## Mycolicibacterium smegmatis MSMEG_1191 DUF5652 domain-containing protein

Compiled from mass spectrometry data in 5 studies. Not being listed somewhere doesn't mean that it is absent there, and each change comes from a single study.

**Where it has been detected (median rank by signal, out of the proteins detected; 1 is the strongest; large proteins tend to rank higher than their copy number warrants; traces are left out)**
  cultured cells  rank 1400 of 3600 (5 studies, 130 to 1700)

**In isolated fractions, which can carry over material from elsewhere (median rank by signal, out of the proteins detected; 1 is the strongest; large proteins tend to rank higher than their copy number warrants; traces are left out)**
  cultured cells, ribosomes  rank 590 of 3100 (1 study)

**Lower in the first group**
  Mycolicibacterium smegmatis mc2155 wild-type cultures; zinc-limited vs zinc-replete medium: 4.6x (n=3)